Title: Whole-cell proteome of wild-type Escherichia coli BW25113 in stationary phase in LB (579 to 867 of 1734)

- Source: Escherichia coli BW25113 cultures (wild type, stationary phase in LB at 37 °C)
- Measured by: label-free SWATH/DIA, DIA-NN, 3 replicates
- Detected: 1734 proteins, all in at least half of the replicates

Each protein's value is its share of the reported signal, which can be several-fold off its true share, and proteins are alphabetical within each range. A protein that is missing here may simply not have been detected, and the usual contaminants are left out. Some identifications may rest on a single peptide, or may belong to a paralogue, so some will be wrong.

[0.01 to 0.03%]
Multidrug efflux pump subunit AcrB (acrB); HTH-type transcriptional repressor AllR (allR); AMP nucleosidase (amn); Cytoplasmic alpha-amylase (amyA); Protein ApaG (apaG); Adenine phosphoribosyltransferase (apt); L-arabinose-binding periplasmic protein (araF); Arginine--tRNA ligase (argS); 3-dehydroquinate synthase (aroB); Shikimate kinase 1 (aroK); Arginine N-succinyltransferase (astA); N-succinylglutamate 5-semialdehyde dehydrogenase (astD); ATP synthase epsilon chain (atpC); Outer membrane protein assembly factor BamA (bamA); Outer membrane protein assembly factor BamB (bamB); Outer membrane protein assembly factor BamE (bamE); 6-phospho-beta-glucosidase BglA (bglA).
Outer membrane lipoprotein Blc (blc); Prophage lipoprotein Bor homolog (borD); Carbamoyl phosphate synthase large chain (carB); Cytidine deaminase (cdd); Putative cation transport regulator ChaB (chaB); ATP-dependent Clp protease ATP-binding subunit ClpA (clpA); ATP-dependent Clp protease ATP-binding subunit ClpX (clpX); Dephospho-CoA kinase (coaE); Magnesium transport protein CorA (corA); Cell division coordinator CpoB (cpoB); Protein CreA (creA); Sigma factor-binding protein Crl (crl); Stationary phase-inducible protein CsiE (csiE); Peptide transporter CstA (cstA); Cytochrome bd-I ubiquinol oxidase subunit 2 (cydB); Serine acetyltransferase (cysE); Cysteine--tRNA ligase (cysS).
D-alanyl-D-alanine carboxypeptidase DacA (dacA); Alanine racemase, catabolic (dadX); Cell division protein DamX (damX); dCTP deaminase (dcd); Dipeptidyl carboxypeptidase (dcp); C4-dicarboxylate transporter DcuA (dcuA); D-alanine--D-alanine ligase A (ddlA); PEP-dependent dihydroxyacetone kinase, dihydroxyacetone-binding subunit DhaK (dhaK); Quinone-dependent D-lactate dehydrogenase (dld); Beta sliding clamp (dnaN); Outer membrane lipoprotein DolP (dolP); Dipeptide transport ATP-binding protein DppD (dppD); Thiol:disulfide interchange protein DsbC (dsbC); Dipeptide and tripeptide permease B (dtpB); Probable GTP-binding protein EngB (engB); Enterobactin synthase component B (entB); Probable L,D-transpeptidase ErfK/SrfK (erfK).
Iron-sulfur cluster insertion protein ErpA (erpA); Fatty acid oxidation complex subunit alpha (fadB); Long-chain-fatty-acid--CoA ligase (fadD); Formate dehydrogenase-O major subunit (fdoG); 2Fe-2S ferredoxin (fdx); Methionyl-tRNA formyltransferase (fmt); Dihydrofolate reductase (folA); Bifunctional protein FolD (folD); NAD(P)H-flavin reductase (fre); Esterase FrsA (frsA); PTS system fructose-specific EIIB'BC component (fruA); Signal recognition particle receptor FtsY (ftsY); L-fucose mutarotase (fucU); Galactokinase (galK); Aldose 1-epimerase (galM); 2-hydroxy-3-oxopropionate reductase (garR); D-tagatose-1,6-bisphosphate aldolase subunit GatZ (gatZ).
Quinoprotein glucose dehydrogenase (gcd); Glyoxylate/hydroxypyruvate reductase A (ghrA); Glyoxylate/hydroxypyruvate reductase B (ghrB); UDP-galactopyranose mutase (glf); Glucose-1-phosphate adenylyltransferase (glgC); Glucokinase (glk); Glutamine transport system permease protein GlnP (glnP); Hydroxyacylglutathione hydrolase GloB (gloB); Aerobic glycerol-3-phosphate dehydrogenase (glpD); Glycerol-3-phosphate transporter (glpT); D-glycero-beta-D-manno-heptose-1,7-bisphosphate 7-phosphatase (gmhB); Glutathione reductase (gor); Glycerol-3-phosphate dehydrogenase [NAD(P)+] (gpsA); Glutamate--cysteine ligase (gshA); Glutathione synthetase (gshB); Glutathione S-transferase GstB (gstB); GMP reductase (guaC).
Porphobilinogen deaminase (hemC); Protein HemY (hemY); GTPase HflX (hflX); Histidine-binding periplasmic protein (hisJ); Histidine--tRNA ligase (hisS); Hexitol phosphatase B (hxpB); Hydrogenase-1 large chain (hyaB); Isoaspartyl dipeptidase (iadA); Anti-adapter protein IraP (iraP); Octaprenyl diphosphate synthase (ispB); 2-C-methyl-D-erythritol 2,4-cyclodiphosphate synthase (ispF); 4-hydroxy-3-methylbut-2-en-1-yl diphosphate synthase (flavodoxin) (ispG); Voltage-gated potassium channel Kch (kch); 2-dehydro-3-deoxygluconokinase (kdgK); HTH-type transcriptional regulator KdgR (kdgR); 3-deoxy-manno-octulosonate cytidylyltransferase (kdsB); Arabinose 5-phosphate isomerase KdsD (kdsD).
Alpha-ketoglutarate permease (kgtP); Metalloprotease LoiP (loiP); Penicillin-binding protein activator LpoA (lpoA); Penicillin-binding protein activator LpoB (lpoB); Lipopolysaccharide export system ATP-binding protein LptB (lptB); LPS-assembly lipoprotein LptE (lptE); Acyl-[acyl-carrier-protein]--UDP-N-acetylglucosamine O-acyltransferase (lpxA); UDP-3-O-acyl-N-acetylglucosamine deacetylase (lpxC); UDP-3-O-(3-hydroxymyristoyl)glucosamine N-acyltransferase (lpxD); Lipid A biosynthesis myristoyltransferase (lpxM); Low specificity L-threonine aldolase (ltaE); NAD-dependent malic enzyme (maeA); Fructokinase (mak); Maltose/maltodextrin import ATP-binding protein MalK (malK); Mannose-6-phosphate isomerase (manA); PTS system mannose-specific EIID component (manZ); Methionine aminopeptidase (map).
Multidrug resistance protein MdtF (mdtF); S-adenosylmethionine synthase (metK); Cell division topological specificity factor (minE); Intermembrane phospholipid transport system lipoprotein MlaA (mlaA); Intermembrane phospholipid transport system binding protein MlaB (mlaB); Intermembrane phospholipid transport system binding protein MlaD (mlaD); Molybdopterin molybdenumtransferase (moeA); Molybdopterin adenylyltransferase (mog); UDP-N-acetylmuramate--L-alanyl-gamma-D-glutamyl-meso-2,6-diaminoheptandioate ligase (mpl); Periplasmic murein peptide-binding protein MppA (mppA); Transcriptional repressor MprA (mprA); Transcriptional regulator MraZ (mraZ); Iron-sulfur cluster carrier protein (mrp); Peptide methionine sulfoxide reductase MsrB (msrB); Free methionine-R-sulfoxide reductase (msrC); PTS system mannitol-specific EIICBA component (mtlA); Mannitol-1-phosphate 5-dehydrogenase (mtlD).
G/U mismatch-specific DNA glycosylase (mug); Ribonucleotide monophosphatase NagD (nagD); Putative N-acetylmannosamine-6-phosphate 2-epimerase (nanE); Oxygen-insensitive NADPH nitroreductase (nfsA); Fe/S biogenesis protein NfuA (nfuA); Murein hydrolase activator NlpD (nlpD); NADH-quinone oxidoreductase subunit E (nuoE); NADH-quinone oxidoreductase subunit J (nuoJ); NADH-quinone oxidoreductase subunit L (nuoL); NADH-quinone oxidoreductase subunit M (nuoM); Nucleoside permease NupC (nupC); Transcription antitermination protein NusB (nusB); Oligopeptide transport system permease protein OppB (oppB); Pantothenate synthetase (panC); DNA topoisomerase 4 subunit A (parC); Pyridoxine 4-dehydrogenase (pdxI); Peptidase E (pepE).
Pyruvate formate-lyase 1-activating enzyme (pflA); NAD(P) transhydrogenase subunit beta (pntB); DNA polymerase I (polA); Peptidyl-prolyl cis-trans isomerase C (ppiC); Periplasmic chaperone PpiD (ppiD); Pyrimidine/purine nucleotide 5'-monophosphate nucleosidase (ppnN); Pyrimidine/purine nucleoside phosphorylase (ppnP); Tail-specific protease (prc); Peptide chain release factor RF3 (prfC); Ribosomal protein uL3 glutamine methyltransferase (prmB); Multifunctional Ser/Thr-tRNA deacylase ProXp-y (proXp-y); 2-methylisocitrate lyase (prpB); Phosphatidylserine decarboxylase proenzyme (psd); Phage shock protein A (pspA); CDP-diacylglycerol--serine O-phosphatidyltransferase PssA (pssA); Adenylosuccinate lyase (purB); Phosphoribosylaminoimidazole-succinocarboxamide synthase (purC).
HTH-type transcriptional repressor PurR (purR); Formyltetrahydrofolate deformylase (purU); Dihydroorotase (pyrC); Uridylate kinase (pyrH); Aspartate carbamoyltransferase regulatory chain (pyrI); Protein QmcA (qmcA); RNase adapter protein RapZ (rapZ); Nickel/cobalt homeostasis protein RcnB (rcnB); Transcriptional regulatory protein RcsB (rcsB); Outer membrane lipoprotein RcsF (rcsF); dITP/XTP pyrophosphatase (rdgB); Recombination-associated protein RdgC (rdgC); dTDP-4-dehydrorhamnose reductase (rfbD); ATP-dependent RNA helicase RhlB (rhlB); Bifunctional riboflavin kinase/FMN adenylyltransferase (ribF); Ribosome maturation factor RimM (rimM); Ribosomal RNA large subunit methyltransferase E (rlmE).
Ribosomal large subunit pseudouridine synthase B (rluB); Exoribonuclease 2 (rnb); Ribonuclease 3 (rnc); Right origin-binding protein (rob); Ribosomal protein uL16 3-hydroxylase (roxA); Ribulose-phosphate 3-epimerase (rpe); Large ribosomal subunit protein uL23 (rplW); Large ribosomal subunit protein bL27 (rpmA); RNA polymerase sigma factor RpoS (rpoS); Sigma-E factor regulatory protein RseB (rseB); Ribosomal RNA small subunit methyltransferase B (rsmB); Ribosomal RNA small subunit methyltransferase C (rsmC); Ribosomal RNA small subunit methyltransferase H (rsmH); Protein translocase subunit SecA (secA); Selenide, water dikinase (selD); Negative modulator of initiation of replication (seqA); Transcriptional regulator SlyA (slyA).
SsrA-binding protein (smpB); Iron-sulfur cluster assembly protein SufD (sufD); Cysteine desulfurase (sufS); Nus factor SuhB (suhB); Trans-aconitate 2-methyltransferase (tam); Sec-independent protein translocase protein TatA (tatA); Acyl-CoA thioesterase 2 (tesB); Threonine synthase (thrC); Metalloprotease TldD (tldD); Low affinity tryptophan permease (tnaB); Outer membrane protein TolC (tolC); tRNA (cytidine/uridine-2'-O-)-methyltransferase TrmJ (trmJ); Tryptophan synthase alpha chain (trpA); Tryptophan synthase beta chain (trpB); Tryptophan--tRNA ligase (trpS); Thioredoxin 2 (trxC); tRNA threonylcarbamoyladenosine biosynthesis protein TsaE (tsaE).
Nucleoside-specific channel-forming protein Tsx (tsx); Tyrosine--tRNA ligase (tyrS); 3-octaprenyl-4-hydroxybenzoate carboxy-lyase (ubiD); Ubiquinone/menaquinone biosynthesis C-methyltransferase UbiE (ubiE); sn-glycerol-3-phosphate-binding periplasmic protein UgpB (ugpB); USG-1 protein (usg); Protein UshA (ushA); UvrABC system protein A (uvrA); D-mannonate oxidoreductase (uxuB); Chain length determinant protein (wzzB); Exodeoxyribonuclease III (xthA); Uncharacterized ABC transporter ATP-binding protein YadG (yadG); Inner membrane protein YagU (yagU); Uncharacterized protein YahO (yahO); Nucleoid-associated protein YbaB (ybaB); Uncharacterized zinc-type alcohol dehydrogenase-like protein YbdR (ybdR); UPF0250 protein YbeD (ybeD).
Putative acyl-CoA thioester hydrolase YbhC (ybhC); UPF0194 membrane protein YbhG (ybhG); Inner membrane protein YbhL (ybhL); Probable L,D-transpeptidase YbiS (ybiS); Acylphosphatase (yccX); Probable phosphatase YcdX (ycdX); Chaperone protein YcdY (ycdY); Uncharacterized lipoprotein YceB (yceB); Large ribosomal RNA subunit accumulation protein YceD (yceD); Protein YchN (ychN); Protein YciE (yciE); Probable pyruvate-flavodoxin oxidoreductase (ydbK); Uncharacterized protein YdcH (ydcH); 2-oxoadipate dioxygenase/decarboxylase (ydcJ); Uncharacterized sulfatase YdeN (ydeN); Putative NAD(P)H nitroreductase YdjA (ydjA); Inner membrane protein YebE (yebE).
Uncharacterized protein YebV (yebV); Uncharacterized protein YecA (yecA); Isochorismatase family protein YecD (yecD); Uncharacterized lipoprotein YedD (yedD); Elongation factor P-like protein (yeiP); Uncharacterized ABC transporter ATP-binding protein YejF (yejF/oppD); Epimerase family protein YfcH (yfcH); Uncharacterized protein YfgD (yfgD); Uncharacterized protein YggT (yggT); Uncharacterized protein YgiM (ygiM); Probable quinol monooxygenase YgiN (ygiN); Uncharacterized oxidoreductase YgjR (ygjR); Luciferase-like monooxygenase (yhbW); RNA-binding protein YhbY (yhbY); Protein YhfA (yhfA); Uncharacterized protein YhfG (yhfG); Uncharacterized oxidoreductase YhhX (yhhX).
AsmA family protein YhjG (yhjG); Membrane protein insertase YidC (yidC); Alpha-D-glucose 1-phosphate phosphatase YihX (yihX); Protein YiiM (yiiM); UPF0381 protein YiiS (yiiS); HTH-type transcriptional regulator YjdC (yjdC); Uncharacterized protein YjdJ (yjdJ); Uncharacterized protein YjeI (yjeI); Uncharacterized protein YjgR (yjgR); RutC family protein YoaB (yoaB); Uncharacterized protein YodD (yodD); N(4)-acetylcytidine amidohydrolase (yqfB); UPF0301 protein YqgE (yqgE); Uncharacterized protein YqjK (yqjK); Protein YrdA (yrdA); Putative carboxymethylenebutenolidase (ysgA); Cell division protein ZipA (zipA).